# Trypanosoma cruzi Protein-serine/threonine kinase (Tc00.1047053509875.170)

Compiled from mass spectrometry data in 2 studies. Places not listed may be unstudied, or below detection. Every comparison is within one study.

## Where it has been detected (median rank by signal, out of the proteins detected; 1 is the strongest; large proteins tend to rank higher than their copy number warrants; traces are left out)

* epimastigotes; no. 830 of 7500 (1 study)
* cultured cells; no. 1800 of 3200 (1 study)
* trypomastigotes; no. 1900 of 3400 (1 study)
* cultured cells (Trypanosoma cruzi with Rattus norvegicus); no. 2000 of 3100 (1 study)

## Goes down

* Trypanosoma cruzi CL Brener parasites | amastigote vs epimastigote stage | 11-fold (n=8)
* Trypanosoma cruzi Sylvio X10 cell culture-derived trypomastigotes from infected H9-C2 cardiomyocyte cultures vs Trypanosoma cruzi Sylvio X10 epimastigotes from axenic culture | cell-derived trypomastigotes vs epimastigotes | 2.3-fold (n=4)